Title: HAUS2 – HAUS augmin like complex subunit 2 in Chlorocebus sabaeus [A0A0D9R8Z6]

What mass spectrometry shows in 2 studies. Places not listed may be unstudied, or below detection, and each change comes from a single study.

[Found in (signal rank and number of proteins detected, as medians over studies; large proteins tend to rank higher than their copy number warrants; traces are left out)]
* Vero E6 cells | no. 3600 of 6100 (1 study)
* Vero E6 cells (Chlorocebus sabaeus with Severe acute respiratory syndrome coronavirus 2) | no. 3700 of 6100 (1 study)
* COS-7 cells | no. 5400 of 7900 (1 study)